**Proteins of the sarcoplasmic reticulum fraction from normal broiler chicken breast muscle (rows 1–283 of 1701)**

Sarcoplasmic reticulum membranes were isolated by differential and sucrose density centrifugation from the pectoralis major of commercial broiler chickens (Gallus gallus, male Ross 708) whose breasts showed no sign of woody breast myopathy. The sarcoplasmic reticulum is the muscle's internal calcium store: it pumps calcium back in after contraction and releases it through ryanodine receptors to trigger contraction. The muscle was sampled post mortem at a processing plant and frozen before fractionation.

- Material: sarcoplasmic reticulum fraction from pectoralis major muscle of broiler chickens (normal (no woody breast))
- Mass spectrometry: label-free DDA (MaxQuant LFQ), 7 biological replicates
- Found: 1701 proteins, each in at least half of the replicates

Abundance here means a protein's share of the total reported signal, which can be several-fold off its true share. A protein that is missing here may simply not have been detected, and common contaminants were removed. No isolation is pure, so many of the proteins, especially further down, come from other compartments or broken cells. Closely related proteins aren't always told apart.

Sarcoplasmic/endoplasmic reticulum calcium ATPase 1 (ATP2A1): 130000 ppm; Glyceraldehyde-3-phosphate dehydrogenase (GAPDH): 68000 ppm; Pyruvate kinase PKM (PKM): 64000 ppm; Beta-enolase (ENO3): 40000 ppm; Calsequestrin-2 (CASQ2): 36000 ppm; L-lactate dehydrogenase A chain (LDHA): 34000 ppm; Creatine kinase M-type (CKM): 31000 ppm; Sarcalumenin (SRL): 27000 ppm.
Phosphoglycerate kinase (PGK): 24000 ppm; Triosephosphate isomerase (TPI1): 22000 ppm; Glucose-6-phosphate isomerase (GPI): 18000 ppm; Phosphoglycerate mutase 1 (PGAM1): 17000 ppm; Actin, alpha skeletal muscle (ACTA1): 17000 ppm; Uncharacterized protein (PGM1): 14000 ppm; Uncharacterized protein (SLC25A4): 13000 ppm; Annexin (ANXA6): 13000 ppm.
Creatine kinase S-type, mitochondrial (CKMT2): 12000 ppm; Fructose-bisphosphate aldolase (ALDOC): 11000 ppm; ATP synthase F(1) complex catalytic subunit beta, mitochondrial (ATP5F1B): 10000 ppm; Sodium/potassium-transporting ATPase subunit alpha-2 (ATP1A2): 9600 ppm; Uncharacterized protein (RYR3): 8800 ppm; Annexin A2 (ANXA2): 8600 ppm; ATP synthase subunit alpha (ATP5A1Z): 8000 ppm; Adenylate kinase isoenzyme 1 (AK1): 6900 ppm.
Uncharacterized protein (VDAC2): 6500 ppm; VWFA domain-containing protein (CACNA2D1): 6000 ppm; Endoplasmic reticulum chaperone BiP (HSPA5): 5700 ppm; Alpha-1,4 glucan phosphorylase (PYGB): 5400 ppm; Alpha-1,4 glucan phosphorylase (LOC107049660): 5100 ppm; Uncharacterized protein (DYSF): 4700 ppm; Elongation factor 1-alpha (EEF1A2): 4500 ppm; Fructose-bisphosphatase 2 (FBP2): 4500 ppm.
Glycerol-3-phosphate dehydrogenase (GPD2): 4300 ppm; Cadherin-13 (CDH13): 4200 ppm; PACSIN 3 (PACSIN3): 4000 ppm; Heat shock cognate 71 kDa protein (HSPA8): 3900 ppm; Actin, cytoplasmic 1 (ACTB): 3700 ppm; Myosin heavy chain, skeletal muscle, adult (P13538): 3700 ppm; Tubulin beta-3 chain (TUBB4B): 3500 ppm; Tubulin alpha-1A chain (TUBA1A): 3500 ppm.
Uncharacterized protein (VDAC1): 3500 ppm; Uncharacterized protein (PFKM): 3400 ppm; Solute carrier family 25 member 12 (SLC25A12): 3300 ppm; Heat shock protein beta-1 (HSPB1): 3200 ppm; Synaptophysin like 2 (SYPL2): 3100 ppm; Endoplasmin (HSP90B1): 3000 ppm; Heat shock protein HSP 90-alpha (HSP90AA1): 2900 ppm; Sodium/potassium-transporting ATPase subunit alpha (ATP1A1): 2900 ppm.
Ubiquinol-cytochrome c reductase core protein 2 (UQCRC2): 2800 ppm; Pribosyltran_N domain-containing protein (PRPS1L1): 2600 ppm; AMP deaminase (AMPD1): 2600 ppm; Calcium-transporting ATPase (ATP2B4): 2400 ppm; Amylo-alpha-1, 6-glucosidase, 4-alpha-glucanotransferase (AGL): 2300 ppm; Pericentriolar material 1 protein (PCM1): 2200 ppm; Malate dehydrogenase (MDH2): 2200 ppm; T-complex protein 1 subunit eta (CCT7): 2200 ppm.
Alpha-enolase (ENO1): 2200 ppm; Ubiquinol-cytochrome c reductase core protein 1 (UQCRC1): 2200 ppm; NADH-cytochrome b5 reductase (CYB5R1): 2100 ppm; Alpha-actinin-2 (ACTN2): 2000 ppm; Peroxiredoxin 3 (PRDX3): 2000 ppm; Protein disulfide-isomerase A3 (PDIA3): 1900 ppm; ATP synthase subunit d, mitochondrial (ATP5H): 1900 ppm; ATP synthase peripheral stalk-membrane subunit b (ATP5F1): 1800 ppm.
Valosin containing protein (VCP): 1800 ppm; Cytochrome c oxidase subunit 5A (COX5A): 1700 ppm; Uncharacterized protein (BIN1): 1600 ppm; Cytochrome c oxidase subunit 2 (MT-CO2): 1500 ppm; Sodium/potassium-transporting ATPase subunit beta (ATP1B1): 1500 ppm; Succinate dehydrogenase [ubiquinone] flavoprotein subunit, mitochondrial (SDHA): 1500 ppm; Clathrin heavy chain (CLTC): 1500 ppm; MICOS complex subunit MIC60 (IMMT): 1500 ppm.
Nicotinamide nucleotide transhydrogenase (NNT): 1500 ppm; M-protein, striated muscle (MYOM2): 1500 ppm; WD_REPEATS_REGION domain-containing protein (GNB1): 1300 ppm; Tropomyosin alpha-1 chain (TPM1): 1300 ppm; Solute carrier family 25 member 11 (SLC25A11): 1300 ppm; Uncharacterized protein (ATP5O): 1300 ppm; Voltage-dependent L-type calcium channel subunit alpha (CACNA1S): 1300 ppm; Uncharacterized protein (DHRS7C): 1300 ppm.
Glycerol-3-phosphate dehydrogenase 1 (A0A1D5PA73): 1300 ppm; Uncharacterized protein (PON1): 1300 ppm; Annexin (ANXA1): 1200 ppm; Hemoglobin subunit beta (HBB): 1200 ppm; Tubulin beta-7 chain (P09244): 1200 ppm; Reticulon (RTN4): 1100 ppm; Peptidyl-prolyl cis-trans isomerase (PPIA): 1100 ppm; Aspartate aminotransferase, mitochondrial (GOT2): 1100 ppm.
ATP synthase subunit gamma (ATP5C1): 1100 ppm; Nucleoside diphosphate kinase (O57535): 1100 ppm; Protein disulfide isomerase family A member 6 (PDIA6): 1100 ppm; Calcium voltage-gated channel auxiliary subunit beta 1 (CACNB1): 1000 ppm; Kelch like family member 41 (KLHL41): 1000 ppm; Dynein cytoplasmic 1 heavy chain 1 (DYNC1H1): 1000 ppm; Heat shock 70 kDa protein (P08106): 1000 ppm; Uncharacterized protein (PEBP1): 1000 ppm.
Stomatin (STOM): 1000 ppm; Protein disulfide-isomerase (P4HB): 1000 ppm; Prohibitin 1 (PHB1): 960 ppm; Protein kinase cAMP-dependent type II regulatory subunit alpha (PRKAR2A): 950 ppm; Tripeptidyl peptidase 2 (TPP2): 950 ppm; Aspartate aminotransferase (GOT1): 940 ppm; Uncharacterized protein (HADHA): 930 ppm; Dehydrogenase/reductase 7B (DHRS7B): 920 ppm.
MOSC domain-containing protein (MARC1): 910 ppm; Uncharacterized protein (IGFN1): 900 ppm; Cofilin-2 (CFL2): 900 ppm; Isocitrate dehydrogenase (IDH2): 890 ppm; Protein S100-A10 (S100A10): 890 ppm; Calreticulin (CALR): 880 ppm; Uncharacterized protein (NDUFS1): 870 ppm; Cyclic nucleotide gated channel subunit beta 3 (CNGB3): 870 ppm.
Integrin beta-1 (ITGB1): 860 ppm; Prohibitin-2 (PHB2): 860 ppm; Uncharacterized protein (COX4I1): 850 ppm; Protein disulfide-isomerase A4 (PDIA4): 840 ppm; Protein/nucleic acid deglycase DJ-1 (PARK7): 830 ppm; Alpha-carbonic anhydrase domain-containing protein (CA3A): 830 ppm; Peroxiredoxin-1 (PRDX1): 820 ppm; Calmodulin (CALM): 820 ppm.
Myosin-binding protein C, fast-type (MYBPC2): 820 ppm; 60 kDa heat shock protein, mitochondrial (HSPD1): 800 ppm; PDZ domain-containing protein (LDB3): 800 ppm; Phosphorylase b kinase regulatory subunit (PHKA1): 780 ppm; Uncharacterized protein (SLC25A3): 780 ppm; ATP synthase-coupling factor 6, mitochondrial (ATP5J): 770 ppm; Succinate dehydrogenase [ubiquinone] iron-sulfur subunit, mitochondrial (SDHB): 770 ppm; Uncharacterized protein (RAP1A): 770 ppm.
Guanine nucleotide-binding protein G(i) subunit alpha-2 (GNAI2): 720 ppm; Malate dehydrogenase, cytoplasmic (MDH1): 720 ppm; Uncharacterized protein (A0A3Q2TS15): 710 ppm; B30.2/SPRY domain-containing protein (LOC112530475): 710 ppm; NSF attachment protein alpha (NAPA): 690 ppm; Transket_pyr domain-containing protein (OGDH): 680 ppm; Adenylosuccinate lyase (ADSL): 680 ppm; Peroxiredoxin-6 (PRDX6): 670 ppm.
Collagen alpha-3(VI) chain (COL6A3): 670 ppm; Syntaxin-binding protein 1 (STXBP1): 670 ppm; Sarcoglycan gamma (SGCG): 660 ppm; Protein ATP1B4 (ATP1B4): 660 ppm; PRA1 family protein 3 (ARL6IP5): 650 ppm; Glycogen [starch] synthase (LOC107050456): 650 ppm; Calpain 6 (CAPN6): 650 ppm; Hydroxyacyl-CoA dehydrogenase trifunctional multienzyme complex subunit beta (HADHB): 640 ppm.
Integrin subunit alpha 7 (ITGA7): 640 ppm; Uncharacterized protein (MCAM): 630 ppm; PDZ domain-containing protein (AHNAK2): 630 ppm; Cell division control protein 42 homolog (CDC42): 630 ppm; Epimerase domain-containing protein (NDUFA9): 600 ppm; Myosin-9 (MYH9): 600 ppm; Eukaryotic initiation factor 4A-II (EIF4A2): 600 ppm; Phosphorylase b kinase regulatory subunit (PHKB): 590 ppm.
ATP synthase F1 subunit delta (ATP5D): 580 ppm; Elongation factor Tu, mitochondrial (TUFM): 580 ppm; Hemoglobin subunit alpha-A (HBAA): 580 ppm; Mannose receptor C type 2 (MRC2): 570 ppm; Uncharacterized protein (RAB1B): 570 ppm; PDZ domain-containing protein (PDLIM5): 570 ppm; Aminopeptidase (LVRN): 560 ppm; Aldedh domain-containing protein (LOC107057078): 560 ppm.
Aconitate hydratase, mitochondrial (ACO2): 560 ppm; MSP domain-containing protein (VAPA): 550 ppm; Hemoglobin subunit alpha-D (HBAD): 550 ppm; Uncharacterized protein (POSTN): 550 ppm; ZnF_CDGSH domain-containing protein (CISD1): 540 ppm; Complex1_30kDa domain-containing protein (NDUFS3): 540 ppm; Sarcoglycan delta (SGCD): 540 ppm; Myosin light chain 1, skeletal muscle isoform (P02604): 530 ppm.
small monomeric GTPase (cRac1A): 520 ppm; Cytochrome b-c1 complex subunit 7 (UQCRB): 520 ppm; Neural cell adhesion molecule 1 (NCAM1): 520 ppm; Glutathione S-transferase (LOC107050492): 520 ppm; Serpin H1 (SERPINH1): 510 ppm; Beta-galactoside-binding lectin (CG-1B): 500 ppm; NADH:ubiquinone oxidoreductase core subunit S2 (NDUFS2): 500 ppm; Uncharacterized protein (CANX): 500 ppm.
Uncharacterized protein (PRKACB): 490 ppm; Elongation factor 2 (EEF2): 490 ppm; Gelsolin (GSN): 480 ppm; 14-3-3 protein gamma (YWHAG): 480 ppm; Moesin (MSN): 480 ppm; Cullin associated and neddylation dissociated 2 (putative) (CAND2): 480 ppm; Troponin I, fast skeletal muscle (TNNI2): 470 ppm; PBX homeobox interacting protein 1 (PBXIP1): 470 ppm.
UTP--glucose-1-phosphate uridylyltransferase (UGP2): 470 ppm; Carbonic anhydrase 2 (CA2): 470 ppm; N-myc downstream regulated 1 (NDRG1): 460 ppm; Caveolin (CAV3): 450 ppm; Protein kinase C inhibitor (chPKCI): 450 ppm; Acetyltransferase component of pyruvate dehydrogenase complex (DLAT): 450 ppm; Phosphoglycerate mutase (BPGM): 450 ppm; Cordon-bleu WH2 repeat protein (COBL): 450 ppm.
Uncharacterized protein (FAM129A): 440 ppm; Elongation factor 1-alpha 1 (EEF1A): 440 ppm; Calpain-1 catalytic subunit (P00789): 440 ppm; Cytochrome c (CYC): 440 ppm; Gamma-glutamyltransferase 5 (GGT5): 440 ppm; Flotillin (FLOT2): 430 ppm; Uncharacterized protein (HADH): 430 ppm; Uncharacterized protein (SGCB): 430 ppm.
Cytochrome b-c1 complex subunit Rieske, mitochondrial (UQCRFS1): 430 ppm; Ubiquinol-cytochrome c reductase complex III subunit VII (UQCRQ): 420 ppm; Spectrin alpha chain, non-erythrocytic 1 (SPTAN1): 420 ppm; UDP-glucose glycoprotein glucosyltransferase 1 (UGGT1): 420 ppm; Sarcoplasmic/endoplasmic reticulum calcium ATPase 2 (ATP2A2): 420 ppm; Uncharacterized protein (ACADS): 410 ppm; Aminopeptidase puromycin sensitive (NPEPPS): 410 ppm; Uncharacterized protein (ATP5J2): 410 ppm.
Mitochondrial calcium uniporter (MCU): 410 ppm; Citrate synthase (CS): 400 ppm; Uncharacterized protein (LOC107050163): 400 ppm; Uncharacterized protein (FH): 400 ppm; Uncharacterized protein (MYOM1): 400 ppm; Pyruvate dehydrogenase E1 component subunit beta (PDHB): 400 ppm; 14-3-3 protein epsilon (YWHAE): 400 ppm; Cytochrome c oxidase subunit 5B (LOC107049545): 400 ppm.
Troponin T, fast skeletal muscle isoforms (TNNT3): 390 ppm; GLI pathogenesis related 2 (GLIPR2): 390 ppm; Rab GDP dissociation inhibitor (GDI1): 380 ppm; Dihydropyrimidinase-related protein 2 (DPYSL2): 380 ppm; ELFV_dehydrog domain-containing protein (GLUD2): 380 ppm; Annexin (ANXA4): 380 ppm; Phosphoribosyl pyrophosphate synthase-associated protein 2 (PRPSAP2): 380 ppm; BRO1 domain-containing protein (PDCD6IP): 380 ppm.
Dolichyl-diphosphooligosaccharide--protein glycosyltransferase subunit 1 (RPN1): 370 ppm; ATP synthase subunit (ATP5L): 370 ppm; Amidohydro-rel domain-containing protein (DPYSL3): 370 ppm; RAS like proto-oncogene B (RALB): 370 ppm; Spectrin beta chain (SPTBN1): 360 ppm; Uncharacterized protein (EHD3): 360 ppm; Dystrophin (DMD): 360 ppm; Decorin (DCN): 360 ppm.
Vinculin (VCL): 350 ppm; Calumenin (LOC107050717): 350 ppm; Troponin C, skeletal muscle (TNNC2): 350 ppm; Uncharacterized protein (AIFM1): 350 ppm; Ras-related protein Rab-10 (RAB10): 350 ppm; FUN14 domain containing 2 (FUNDC2): 350 ppm; Catechol O-methyltransferase (COMT): 340 ppm; Beta-2-microglobulin (B2M): 340 ppm.
Rho-related GTP-binding protein RhoC (RHOC): 340 ppm; Aldehyde dehydrogenase 7 family member A1 (ALDH7A1): 330 ppm; Sacchrp_dh_NADP domain-containing protein (SCCPDH): 330 ppm; Uncharacterized protein (ARF1): 330 ppm; UBIQUITIN_CONJUGAT_2 domain-containing protein (UBE2N): 330 ppm; Dolichyl-diphosphooligosaccharide--protein glycosyltransferase subunit 2 (RPN2): 330 ppm; Uncharacterized protein (A0A3Q3A4C6): 320 ppm; Uncharacterized protein (NDUFA5): 320 ppm.
Ras-related protein Rab-2A (RAB2A): 320 ppm; Uncharacterized protein (ACAA2): 320 ppm; Peroxiredoxin 4 (PRDX4): 320 ppm; Plexin B2 (PLXNB2): 320 ppm; Progesterone receptor binding protein (rbf): 320 ppm; Talin-1 (TLN1): 320 ppm; Aminopeptidase (ERAP1): 320 ppm; Adenylosuccinate synthetase isozyme 1 (ADSSL1): 310 ppm.
Heat shock protein 10 (HSPE1): 310 ppm; RAB7A, member RAS oncogene family (RAB7A): 310 ppm; Eukaryotic translation initiation factor 5A-1 (EIF5A1): 310 ppm; Annexin (ANXA11): 310 ppm; Electron transfer flavoprotein-ubiquinone oxidoreductase (ETFDH): 310 ppm; Ovotransferrin (P02789): 300 ppm; Flotillin (FLOT1): 300 ppm; Ras-related protein Rab-6A (RAB6A): 300 ppm.
Cytochrome c oxidase subunit 6A, mitochondrial (A0A3Q3AUQ1): 300 ppm; NADH dehydrogenase [ubiquinone] 1 alpha subcomplex subunit 10, mitochondrial (NDUFA10): 300 ppm; Stress-70 protein, mitochondrial (HSPA9): 290 ppm; L-lactate dehydrogenase B chain (LDHB): 290 ppm; Pyruvate dehydrogenase E1 component subunit alpha (PDHA2): 290 ppm; Succinyl-CoA:3-ketoacid-coenzyme A transferase (OXCT1): 290 ppm; 26S proteasome non-ATPase regulatory subunit 2 (PSMD2): 290 ppm; NADH:ubiquinone oxidoreductase core subunit V2 (NDUFV2): 280 ppm.
Uncharacterized protein (CCT2): 280 ppm; Aldo_ket_red domain-containing protein (AKR1E2): 270 ppm; PDZ and LIM domain protein 3 (PDLIM3): 270 ppm; ANK_REP_REGION domain-containing protein (GLS2): 270 ppm; Dihydrolipoyl dehydrogenase (DLD): 270 ppm; Adenylyl cyclase-associated protein (CAP2): 270 ppm; ER membrane protein complex subunit 1 (EMC1): 270 ppm; T-complex protein 1 subunit theta (CCT8): 270 ppm.
GOLD domain-containing protein (TMED10): 270 ppm; Prenylcysteine oxidase 1 (PCYOX1): 270 ppm; Uncharacterized protein (GYG1): 270 ppm.

The calcium pump SERCA1 (ATP2A1) is the most abundant protein, and the luminal calcium-binding proteins calsequestrin-2 and sarcalumenin are also near the top, as expected for sarcoplasmic reticulum. Glycolytic enzymes such as GAPDH, pyruvate kinase and beta-enolase, along with mitochondrial ATP synthase and VDAC, are also abundant, so this is an enriched but not pure membrane fraction carrying cytosolic and mitochondrial proteins.